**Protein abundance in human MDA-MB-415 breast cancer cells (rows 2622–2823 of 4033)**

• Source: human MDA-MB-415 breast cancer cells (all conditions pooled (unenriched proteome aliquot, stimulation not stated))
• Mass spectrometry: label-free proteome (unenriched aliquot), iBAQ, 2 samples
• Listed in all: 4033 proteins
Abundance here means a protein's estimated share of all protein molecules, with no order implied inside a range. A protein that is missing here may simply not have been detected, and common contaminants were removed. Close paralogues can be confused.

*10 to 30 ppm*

| symbol | protein |
| --- | --- |
| AACS | Acetoacetyl-CoA synthetase |
| AAMDC | Mth938 domain-containing protein |
| ABCC1 | Multidrug resistance-associated protein 1 |
| ABRAXAS2 | BRISC complex subunit Abraxas 2 |
| ADAM10 | Disintegrin and metalloproteinase domain-containing protein 10 |
| AIF1L | Allograft inflammatory factor 1-like |
| AKAP8L | A-kinase anchor protein 8-like |
| AKT1 | RAC-alpha serine/threonine-protein kinase |
| AKT2 | RAC-beta serine/threonine-protein kinase |
| ALG5 | Dolichyl-phosphate beta-glucosyltransferase |
| ANAPC7 | Anaphase-promoting complex subunit 7 |
| ANK3 | Ankyrin-3 |
| AP3S1 | AP-3 complex subunit sigma-1 |
| ARFGAP3 | ADP-ribosylation factor GTPase-activating protein 3 |
| ARHGEF1 | Rho guanine nucleotide exchange factor 1 |
| ARL2BP | ADP-ribosylation factor-like protein 2-binding protein |
| ATG7 | Ubiquitin-like modifier-activating enzyme ATG7 |
| AURKA | Aurora kinase A |
| CARMIL1 | F-actin-uncapping protein LRRC16A |
| CD46 | Membrane cofactor protein |
| CDC123 | Translation initiation factor eIF2 assembly protein |
| CDC34 | Ubiquitin-conjugating enzyme E2 R1 |
| CDV3 | Protein CDV3 homolog |
| CHD1L | Chromodomain-helicase-DNA-binding protein 1-like |
| CHMP5 | Charged multivesicular body protein 5 |
| CIAO2B | Cytosolic iron-sulfur assembly component 2B |
| CLDN3 | Claudin-3 |
| CLIP1 | CAP-Gly domain-containing linker protein 1 |
| CNOT6L/CNOT6 | CCR4-NOT transcription complex subunit 6-like |
| CNP | 2',3'-cyclic-nucleotide 3'-phosphodiesterase |
| CNPY3 | Protein canopy homolog 3 |
| COG5 | Conserved oligomeric Golgi complex subunit 5 |
| COG8 | Conserved oligomeric Golgi complex subunit 8 |
| CPSF1 | Cleavage and polyadenylation specificity factor subunit 1 |
| CPSF3 | Cleavage and polyadenylation specificity factor subunit 3 |
| CRELD2 | Protein disulfide isomerase CRELD2 |
| CROCC | Rootletin |
| CRYBG1 | Beta/gamma crystallin domain-containing protein 1 |
| CT45A2/CT45A9/CT45A8/… | Cancer/testis antigen family 45 member A2 |
| CTR9 | RNA polymerase-associated protein CTR9 homolog |
| DIP2B | Disco-interacting protein 2 homolog B |
| DLG1 | Disks large homolog 1 |
| DNAJC1 | DnaJ homolog subfamily C member 1 |
| DNASE2 | Deoxyribonuclease-2-alpha |
| DPYSL5 | Dihydropyrimidinase-related protein 5 |
| DTX3L | E3 ubiquitin-protein ligase DTX3L |
| EDEM3 | ER degradation-enhancing alpha-mannosidase-like protein 3 |
| EEA1 | Early endosome antigen 1 |
| EIF3J | Eukaryotic translation initiation factor 3 subunit J |
| EIPR1 | EARP and GARP complex-interacting protein 1 |
| ELP2 | Elongator complex protein 2 |
| EML4 | Echinoderm microtubule-associated protein-like 4 |
| EOGT | EGF domain-specific O-linked N-acetylglucosamine transferase |
| EPB41 | Protein 4.1 |
| EPHX2 | Bifunctional epoxide hydrolase 2 |
| ERGIC3 | Endoplasmic reticulum-Golgi intermediate compartment protein 3 |
| ERO1B | ERO1-like protein beta |
| EXOSC10 | Exosome complex component 10 |
| EXOSC7 | Exosome complex component RRP42 |
| F11R | Junctional adhesion molecule A |
| FAM118B | Protein FAM118B |
| FAM20B | Glycosaminoglycan xylosylkinase |
| FCSK | L-fucose kinase |
| FDFT1 | Squalene synthase |
| FMR1 | Fragile X messenger ribonucleoprotein 1 |
| FNBP1L | Formin-binding protein 1-like |
| GALK2 | N-acetylgalactosamine kinase |
| GALNS | N-acetylgalactosamine-6-sulfatase |
| GAPVD1 | GTPase-activating protein and VPS9 domain-containing protein 1 |
| GATD1 | Glutamine amidotransferase-like class 1 domain-containing protein 1 |
| GGPS1 | Geranylgeranyl pyrophosphate synthase |
| GHDC | GH3 domain-containing protein |
| GIGYF2 | GRB10-interacting GYF protein 2 |
| GIT1 | ARF GTPase-activating protein GIT1 |
| GNAI2 | Guanine nucleotide-binding protein G(i) subunit alpha-2 |
| GSK3B | Glycogen synthase kinase-3 beta |
| GTPBP10 | GTP-binding protein 10 |
| HARS2 | Histidine--tRNA ligase, mitochondrial |
| HCCS | Holocytochrome c-type synthase |
| HCFC1 | Host cell factor 1 |
| HEATR3 | HEAT repeat-containing protein 3 |
| HEXIM1 | Protein HEXIM1 |
| HGD | Homogentisate 1,2-dioxygenase |
| HOOK1 | Protein Hook homolog 1 |
| HSD17B7 | 3-keto-steroid reductase/17-beta-hydroxysteroid dehydrogenase 7 |
| IGF2BP3 | Insulin-like growth factor 2 mRNA-binding protein 3 |
| IPO8 | Importin-8 |
| ISCA2 | Iron-sulfur cluster assembly 2 homolog, mitochondrial |
| KIF11 | Kinesin-like protein KIF11 |
| KIF13B | Kinesin-like protein KIF13B |
| KPNA4 | Importin subunit alpha-3 |
| LACTB | Serine beta-lactamase-like protein LACTB, mitochondrial |
| LLGL2 | LLGL scribble cell polarity complex component 2 |
| LSG1 | Large subunit GTPase 1 homolog |
| MACROD1 | ADP-ribose glycohydrolase MACROD1 |
| MAD2L1 | Mitotic spindle assembly checkpoint protein MAD2A |
| MAGT1 | Dolichyl-diphosphooligosaccharide--protein glycosyltransferase subunit MAGT1 |
| MAN2A1 | Alpha-mannosidase 2 |
| MAP4 | Microtubule-associated protein 4 |
| MED4 | Mediator of RNA polymerase II transcription subunit 4 |
| METTL13 | eEF1A lysine and N-terminal methyltransferase |
| MFN1 | Mitofusin-1 |
| MIPEP | Mitochondrial intermediate peptidase |
| MON1B | Vacuolar fusion protein MON1 homolog B |
| MOSPD2 | Motile sperm domain-containing protein 2 |
| MRPL53 | Large ribosomal subunit protein mL53 |
| MTDH | Protein LYRIC |
| MTHFD1L | Monofunctional C1-tetrahydrofolate synthase, mitochondrial |
| MVB12A | Multivesicular body subunit 12A |
| NAGLU | Alpha-N-acetylglucosaminidase |
| NCBP1 | Nuclear cap-binding protein subunit 1 |
| NCK1 | SH2/SH3 adapter protein NCK1 |
| NELFB | Negative elongation factor B |
| NELFCD | Negative elongation factor C/D |
| NMRAL1 | NmrA-like family domain-containing protein 1 |
| NT5C3A | Cytosolic 5'-nucleotidase 3A |
| OGT | UDP-N-acetylglucosamine--peptide N-acetylglucosaminyltransferase 110 kDa subunit |
| OSBPL11 | Oxysterol-binding protein-related protein 11 |
| OSBPL8 | Oxysterol-binding protein-related protein 8 |
| OXA1L | Mitochondrial inner membrane protein OXA1L |
| PAF1 | RNA polymerase II-associated factor 1 homolog |
| PALLD | Palladin |
| PARD3 | Partitioning defective 3 homolog |
| PBK | Lymphokine-activated killer T-cell-originated protein kinase |
| PDAP1 | 28 kDa heat- and acid-stable phosphoprotein |
| PDCL | Phosducin-like protein |
| PDP1 | [Pyruvate dehydrogenase [acetyl-transferring]]-phosphatase 1, mitochondrial |
| PFKFB2 | 6-phosphofructo-2-kinase/fructose-2,6-bisphosphatase 2 |
| PITPNA | Phosphatidylinositol transfer protein alpha isoform |
| PKN1 | Serine/threonine-protein kinase N1 |
| PLCB3 | 1-phosphatidylinositol 4,5-bisphosphate phosphodiesterase beta-3 |
| PLXNB2 | Plexin-B2 |
| POLE3 | DNA polymerase epsilon subunit 3 |
| PPFIA1 | Liprin-alpha-1 |
| PPOX | Protoporphyrinogen oxidase |
| PPP1R13L | RelA-associated inhibitor |
| PPP2R1B | Serine/threonine-protein phosphatase 2A 65 kDa regulatory subunit A beta isoform |
| PRCP | Lysosomal Pro-X carboxypeptidase |
| PRKAB1 | 5'-AMP-activated protein kinase subunit beta-1 |
| PRMT3 | Protein arginine N-methyltransferase 3 |
| PRODH | Proline dehydrogenase 1, mitochondrial |
| PRPF38B | Pre-mRNA-splicing factor 38B |
| PRSS8 | Prostasin |
| PRUNE1 | Exopolyphosphatase PRUNE1 |
| PSIP1 | PC4 and SFRS1-interacting protein |
| PSME3IP1 | PSME3-interacting protein |
| PTBP3 | Polypyrimidine tract-binding protein 3 |
| QDPR | Dihydropteridine reductase |
| QTRT1 | Queuine tRNA-ribosyltransferase catalytic subunit 1 |
| RAB12 | Ras-related protein Rab-12 |
| RABEP1 | Rab GTPase-binding effector protein 1 |
| RABGGTA | Geranylgeranyl transferase type-2 subunit alpha |
| RAD21 | Double-strand-break repair protein rad21 homolog |
| RAD9A | Cell cycle checkpoint control protein RAD9A |
| RAF1 | RAF proto-oncogene serine/threonine-protein kinase |
| RALB | Ras-related protein Ral-B |
| RCOR1 | REST corepressor 1 |
| RDH13 | Retinol dehydrogenase 13 |
| RGS10 | Regulator of G-protein signaling 10 |
| RIGI | Antiviral innate immune response receptor RIG-I |
| RMDN3 | Regulator of microtubule dynamics protein 3 |
| RRAGC/RRAGD | Ras-related GTP-binding protein C |
| RTF1 | RNA polymerase-associated protein RTF1 homolog |
| SCAF4 | SR-related and CTD-associated factor 4 |
| SCD | Stearoyl-CoA desaturase |
| SEC16A | Protein transport protein Sec16A |
| SETD3 | Actin-histidine N-methyltransferase |
| SGK3 | Serine/threonine-protein kinase Sgk3 |
| SHPK | Sedoheptulokinase |
| SIRT3 | NAD-dependent protein deacetylase sirtuin-3, mitochondrial |
| SLK | STE20-like serine/threonine-protein kinase |
| SMPD4 | Sphingomyelin phosphodiesterase 4 |
| SORT1 | Sortilin |
| SRRM2 | Serine/arginine repetitive matrix protein 2 |
| SSNA1 | Microtubule nucleation factor SSNA1 |
| ST3GAL1 | CMP-N-acetylneuraminate-beta-galactosamide-alpha-2,3-sialyltransferase 1 |
| STMN2 | Stathmin-2 |
| STRN3 | Striatin-3 |
| STX5 | Syntaxin-5 |
| SWAP70 | Switch-associated protein 70 |
| TARS2 | Threonine--tRNA ligase, mitochondrial |
| TCAF1 | TRPM8 channel-associated factor 1 |
| TFB2M | Dimethyladenosine transferase 2, mitochondrial |
| TIMM23/TIMM23B | Mitochondrial import inner membrane translocase subunit Tim23 |
| TMED3 | Transmembrane emp24 domain-containing protein 3 |
| TMEM70 | Transmembrane protein 70, mitochondrial |
| TNPO3 | Transportin-3 |
| TRIP10 | Cdc42-interacting protein 4 |
| TRUB1 | Pseudouridylate synthase TRUB1 |
| TVP23B/TVP23C | Golgi apparatus membrane protein TVP23 homolog B |
| TYMS | Thymidylate synthase |
| UQCC2 | Ubiquinol-cytochrome c reductase complex assembly factor 2 |
| USP15 | Ubiquitin carboxyl-terminal hydrolase 15 |
| VIPAS39 | Spermatogenesis-defective protein 39 homolog |
| VPS28 | Vacuolar protein sorting-associated protein 28 homolog |
| VPS36 | Vacuolar protein-sorting-associated protein 36 |
| VPS53 | Vacuolar protein sorting-associated protein 53 homolog |
| WDR26 | WD repeat-containing protein 26 |
| XPNPEP3 | Xaa-Pro aminopeptidase 3 |
| YBX1 | Y-box-binding protein 1 |
| YTHDF3 | YTH domain-containing family protein 3 |
| ZBTB8OS | Protein archease |